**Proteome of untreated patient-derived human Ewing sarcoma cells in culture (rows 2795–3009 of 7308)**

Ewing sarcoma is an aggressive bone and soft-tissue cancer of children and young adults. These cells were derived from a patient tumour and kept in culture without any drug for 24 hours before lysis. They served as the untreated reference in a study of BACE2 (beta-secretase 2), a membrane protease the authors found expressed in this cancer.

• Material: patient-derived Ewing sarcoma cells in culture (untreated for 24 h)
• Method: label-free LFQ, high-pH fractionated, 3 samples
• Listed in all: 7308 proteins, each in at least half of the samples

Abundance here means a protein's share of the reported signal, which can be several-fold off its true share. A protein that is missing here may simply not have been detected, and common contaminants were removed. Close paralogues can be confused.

rank,symbol,protein_name,amount (ppm)
2795,ALDH1L1,Cytosolic 10-formyltetrahydrofolate dehydrogenase,31
2796,ARID1B,AT-rich interactive domain-containing protein 1B,31
2797,HLA-E,"HLA class I histocompatibility antigen, alpha chain E",31
2798,UQCR10,Cytochrome b-c1 complex subunit 9,31
2799,DHX8,ATP-dependent RNA helicase DHX8,31
2800,ERLIN1,Erlin-1,31
2801,YTHDC1,YTH domain-containing protein 1,31
2802,REXO2,"Oligoribonuclease, mitochondrial",31
2803,DERA,Deoxyribose-phosphate aldolase,31
2804,UBAP2,Ubiquitin-associated protein 2,31
2805,SPAG5,Sperm-associated antigen 5,31
2806,UBA3,NEDD8-activating enzyme E1 catalytic subunit,31
2807,INTS1,Integrator complex subunit 1,31
2808,NCAPD3,Condensin-2 complex subunit D3,31
2809,RBBP5,Retinoblastoma-binding protein 5,31
2810,TPRG1L,Tumor protein p63-regulated gene 1-like protein,31
2811,ZDHHC21,Palmitoyltransferase ZDHHC21,31
2812,TSC1,Hamartin,31
2813,NDUFB4,NADH dehydrogenase [ubiquinone] 1 beta subcomplex subunit 4,31
2814,FOXK2,Forkhead box protein K2,31
2815,TMEM109,Voltage-gated monoatomic cation channel TMEM109,31
2816,PIGT,GPI-anchor transamidase component PIGT,31
2817,COL1A1,Collagen alpha-1(I) chain,31
2818,PON2,Serum paraoxonase/arylesterase 2,31
2819,SLAIN2,SLAIN motif-containing protein 2,31
2820,SLC2A1,"Solute carrier family 2, facilitated glucose transporter member 1",31
2821,MTMR4,"Phosphatidylinositol-3,5-bisphosphate 3-phosphatase MTMR4",31
2822,EXOSC6,Exosome complex component MTR3,31
2823,CNOT2,CCR4-NOT transcription complex subunit 2,31
2824,ABCB1,ATP-dependent translocase ABCB1,31
2825,AP3S1,AP-3 complex subunit sigma-1,31
2826,NMD3,60S ribosomal export protein NMD3,31
2827,MGRN1,E3 ubiquitin-protein ligase MGRN1,31
2828,UBA5,Ubiquitin-like modifier-activating enzyme 5,31
2829,WNT5A,Protein Wnt-5a,31
2830,AAMP,Angio-associated migratory cell protein,31
2831,SLC7A1,High affinity cationic amino acid transporter 1,31
2832,GMPR,GMP reductase 1,31
2833,LGMN,Legumain,31
2834,KCMF1,E3 ubiquitin-protein ligase KCMF1,31
2835,SLC30A1,Proton-coupled zinc antiporter SLC30A1,30
2836,ACYP1,Acylphosphatase-1,30
2837,CDKN2AIP,CDKN2A-interacting protein,30
2838,GID8,Glucose-induced degradation protein 8 homolog,30
2839,DIDO1,Death-inducer obliterator 1,30
2840,MRPL38,Large ribosomal subunit protein mL38,30
2841,PTTG1IP,Pituitary tumor-transforming gene 1 protein-interacting protein,30
2842,VIRMA,Protein virilizer homolog,30
2843,ZNF703,Zinc finger protein 703,30
2844,TRPM4,Transient receptor potential cation channel subfamily M member 4,30
2845,RAB32,Ras-related protein Rab-32,30
2846,PLEKHA5,Pleckstrin homology domain-containing family A member 5,30
2847,RNF114,E3 ubiquitin-protein ligase RNF114,30
2848,DIMT1,Dimethyladenosine transferase,30
2849,EXOSC5,Exosome complex component RRP46,30
2850,AKR1C2,Aldo-keto reductase family 1 member C2,30
2851,UACA,Uveal autoantigen with coiled-coil domains and ankyrin repeats,30
2852,PGRMC2,Membrane-associated progesterone receptor component 2,30
2853,NUDT9,"ADP-ribose pyrophosphatase, mitochondrial",30
2854,MAPKAPK2,MAP kinase-activated protein kinase 2,30
2855,UBXN4,UBX domain-containing protein 4,30
2856,ZNF143,Zinc finger protein 143,30
2857,PTCD3,Small ribosomal subunit protein mS39,30
2858,BRK1,Protein BRICK1,30
2859,NOC4L,Nucleolar complex protein 4 homolog,30
2860,LBR,Delta(14)-sterol reductase LBR,30
2861,BDP1,Transcription factor TFIIIB component B'' homolog,30
2862,RTCA,RNA 3'-terminal phosphate cyclase,30
2863,FXR2,RNA-binding protein FXR2,30
2864,LTN1,E3 ubiquitin-protein ligase listerin,30
2865,SHTN1,Shootin-1,30
2866,MAPK14,Mitogen-activated protein kinase 14,30
2867,CLPTM1,Putative lipid scramblase CLPTM1,30
2868,CSTF2T,Cleavage stimulation factor subunit 2 tau variant,30
2869,RALGAPB,Ral GTPase-activating protein subunit beta,30
2870,TOR1B,Torsin-1B,30
2871,SLC4A1AP,Kanadaptin,30
2872,ISOC2,Isochorismatase domain-containing protein 2,30
2873,NFS1,Cysteine desulfurase,30
2874,FRY,Protein furry homolog,30
2875,TIAL1,Nucleolysin TIAR,30
2876,TIMM21,Mitochondrial import inner membrane translocase subunit Tim21,30
2877,VAMP7,Vesicle-associated membrane protein 7,30
2878,MBLAC2,Acyl-coenzyme A thioesterase MBLAC2,30
2879,TP53BP2,Apoptosis-stimulating of p53 protein 2,30
2880,SUN1,SUN domain-containing protein 1,30
2881,RPTOR,Regulatory-associated protein of mTOR,30
2882,EMSY,BRCA2-interacting transcriptional repressor EMSY,30
2883,PKP2,Plakophilin-2,30
2884,PDCL3,Phosducin-like protein 3,30
2885,KLC2,Kinesin light chain 2,29
2886,COL11A2,Collagen alpha-2(XI) chain,29
2887,UTP4,U3 small nucleolar RNA-associated protein 4 homolog,29
2888,SLC12A4,Solute carrier family 12 member 4,29
2889,CDKN2C,Cyclin-dependent kinase 4 inhibitor C,29
2890,CCPG1,Cell cycle progression protein 1,29
2891,SYNJ2BP,Synaptojanin-2-binding protein,29
2892,EXOC8,Exocyst complex component 8,29
2893,CWC27,Spliceosome-associated protein CWC27 homolog,29
2894,DCC,Netrin receptor DCC,29
2895,CCDC85B,Coiled-coil domain-containing protein 85B,29
2896,DNASE2,Deoxyribonuclease-2-alpha,29
2897,TMEM200A,Transmembrane protein 200A,29
2898,HAUS1,HAUS augmin-like complex subunit 1,29
2899,PARD6B,Partitioning defective 6 homolog beta,29
2900,RPS6KA1,Ribosomal protein S6 kinase alpha-1,29
2901,PHOSPHO1,Phosphoethanolamine/phosphocholine phosphatase,29
2902,ZC3HAV1L,Zinc finger CCCH-type antiviral protein 1-like,29
2903,EVI2B,Protein EVI2B,29
2904,BID,BH3-interacting domain death agonist,29
2905,PLK1,Serine/threonine-protein kinase PLK1,29
2906,ATP9A,Probable phospholipid-transporting ATPase IIA,29
2907,SURF6,Surfeit locus protein 6,29
2908,FAM136A,Protein FAM136A,29
2909,GPATCH8,G patch domain-containing protein 8,29
2910,PHF5A,PHD finger-like domain-containing protein 5A,29
2911,CCDC91,Coiled-coil domain-containing protein 91,29
2912,DOHH,Deoxyhypusine hydroxylase,29
2913,ASF1B,Histone chaperone ASF1B,29
2914,PTPRA,Receptor-type tyrosine-protein phosphatase alpha,29
2915,IKBKB,Inhibitor of nuclear factor kappa-B kinase subunit beta,29
2916,CYB5R1,NADH-cytochrome b5 reductase 1,29
2917,MRPS30,Large ribosomal subunit protein mL65,29
2918,STK3,Serine/threonine-protein kinase 3,29
2919,GLRX,Glutaredoxin-1,29
2920,MFF,Mitochondrial fission factor,29
2921,CDK13,Cyclin-dependent kinase 13,29
2922,HDHD2,Haloacid dehalogenase-like hydrolase domain-containing protein 2,29
2923,TENM2,Teneurin-2,29
2924,ENPP1,Ectonucleotide pyrophosphatase/phosphodiesterase family member 1,29
2925,ERGIC2,Endoplasmic reticulum-Golgi intermediate compartment protein 2,29
2926,MRPL43,Large ribosomal subunit protein mL43,29
2927,BCS1L,Mitochondrial chaperone BCS1,29
2928,SIGLEC15,Sialic acid-binding Ig-like lectin 15,29
2929,MRI1,Methylthioribose-1-phosphate isomerase,28
2930,CREB1,Cyclic AMP-responsive element-binding protein 1,28
2931,LTBR,Tumor necrosis factor receptor superfamily member 3,28
2932,METTL1,tRNA (guanine-N(7)-)-methyltransferase,28
2933,EXOSC4,Exosome complex component RRP41,28
2934,HEXIM1,Protein HEXIM1,28
2935,VPS51,Vacuolar protein sorting-associated protein 51 homolog,28
2936,RASA1,Ras GTPase-activating protein 1,28
2937,GOSR1,Golgi SNAP receptor complex member 1,28
2938,ARHGEF7,Rho guanine nucleotide exchange factor 7,28
2939,FLII,Protein flightless-1 homolog,28
2940,TRAF2,TNF receptor-associated factor 2,28
2941,FGD4,"FYVE, RhoGEF and PH domain-containing protein 4",28
2942,GLCE,D-glucuronyl C5-epimerase,28
2943,GRAMD4,GRAM domain-containing protein 4,28
2944,TBC1D10B,TBC1 domain family member 10B,28
2945,RPL37,Large ribosomal subunit protein eL37,28
2946,GFM2,"Ribosome-releasing factor 2, mitochondrial",28
2947,LAMB1,Laminin subunit beta-1,28
2948,ACTR10,Actin-related protein 10,28
2949,PTPRK,Receptor-type tyrosine-protein phosphatase kappa,28
2950,TOPBP1,DNA topoisomerase 2-binding protein 1,28
2951,STX5,Syntaxin-5,28
2952,DARS2,"Aspartate--tRNA ligase, mitochondrial",28
2953,FBXO22,F-box only protein 22,28
2954,BDH1,"D-beta-hydroxybutyrate dehydrogenase, mitochondrial",28
2955,LDAH,Lipid droplet-associated hydrolase,28
2956,ATP11B,Phospholipid-transporting ATPase IF,28
2957,SPEN,Msx2-interacting protein,28
2958,ELP3,Elongator complex protein 3,28
2959,NAA35,"N-alpha-acetyltransferase 35, NatC auxiliary subunit",28
2960,LCP1,Plastin-2,28
2961,AIDA,"Axin interactor, dorsalization-associated protein",28
2962,H1-0,Histone H1.0,28
2963,MGST3,"Glutathione S-transferase 3, mitochondrial",28
2964,PARN,Poly(A)-specific ribonuclease PARN,28
2965,NCAPG2,Condensin-2 complex subunit G2,28
2966,SERPINB6,Serpin B6,28
2967,CADM1,Cell adhesion molecule 1,28
2968,PLGRKT,Plasminogen receptor (KT),28
2969,NDRG3,Protein NDRG3,28
2970,PDE4DIP,Myomegalin,28
2971,UBE2Q1,Ubiquitin-conjugating enzyme E2 Q1,28
2972,TXNDC9,Thioredoxin domain-containing protein 9,28
2973,DMXL1,DmX-like protein 1,28
2974,HSBP1,Heat shock factor-binding protein 1,28
2975,NRAS,GTPase NRas,28
2976,ZEB2,Zinc finger E-box-binding homeobox 2,28
2977,PTPRG,Receptor-type tyrosine-protein phosphatase gamma,28
2978,LRP10,Low-density lipoprotein receptor-related protein 10,28
2979,STRN4,Striatin-4,28
2980,PPHLN1,Periphilin 1,27
2981,IDH3G,"Isocitrate dehydrogenase [NAD] subunit gamma, mitochondrial",27
2982,KIAA2013,Uncharacterized protein KIAA2013,27
2983,SDE2,Splicing regulator SDE2,27
2984,SPTBN2,"Spectrin beta chain, non-erythrocytic 2",27
2985,NKRF,NF-kappa-B-repressing factor,27
2986,VPS41,Vacuolar protein sorting-associated protein 41 homolog,27
2987,PATL1,Protein PAT1 homolog 1,27
2988,MXRA7,Matrix-remodeling-associated protein 7,27
2989,NUP43,Nucleoporin Nup43,27
2990,ERCC3,General transcription and DNA repair factor IIH helicase/translocase subunit XPB,27
2991,JPH1,Junctophilin-1,27
2992,KIF3A,Kinesin-like protein KIF3A,27
2993,SIPA1L1,Signal-induced proliferation-associated 1-like protein 1,27
2994,ITPR2,"Inositol 1,4,5-trisphosphate-gated calcium channel ITPR2",27
2995,OAT,"Ornithine aminotransferase, mitochondrial",27
2996,BCCIP,BRCA2 and CDKN1A-interacting protein,27
2997,SNX9,Sorting nexin-9,27
2998,RAPGEF6,Rap guanine nucleotide exchange factor 6,27
2999,NT5DC1,5'-nucleotidase domain-containing protein 1,27
3000,CUX1,Homeobox protein cut-like 1,27
3001,PELO,Protein pelota homolog,27
3002,FRG1,Protein FRG1,27
3003,HSPA14,Heat shock 70 kDa protein 14,27
3004,GOLM1,Golgi membrane protein 1,27
3005,RABAC1,Prenylated Rab acceptor protein 1,27
3006,EPHA4,Ephrin type-A receptor 4,27
3007,MECR,"Enoyl-[acyl-carrier-protein] reductase, mitochondrial",27
3008,TMEM248,Transmembrane protein 248,27
3009,ABAT,"4-aminobutyrate aminotransferase, mitochondrial",27